Title: TGGT1_264610, RNA recognition motif-containing protein, Toxoplasma gondii

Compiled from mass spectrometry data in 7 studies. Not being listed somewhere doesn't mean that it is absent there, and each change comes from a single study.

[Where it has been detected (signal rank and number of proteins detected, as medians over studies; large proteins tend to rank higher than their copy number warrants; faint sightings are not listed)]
  tachyzoites — #380 of 4400 (3 studies, 360 to 700)
  cultured cells — #370 of 2600 (1 study)

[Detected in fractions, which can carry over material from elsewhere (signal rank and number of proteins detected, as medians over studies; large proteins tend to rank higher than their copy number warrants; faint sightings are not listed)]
  tachyzoites, cytoskeleton — #170 of 980 (1 study)

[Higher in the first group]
  cultured human cells | Toxoplasma gondii infection vs uninfected | quantified only in infected (n=6)

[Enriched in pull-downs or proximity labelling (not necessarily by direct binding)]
  anti-HA immunoprecipitations from Toxoplasma gondii tachyzoites | SDHB-HA pull-down vs QCR2-HA pull-down | quantified only in SDHB-HA IP (n=4)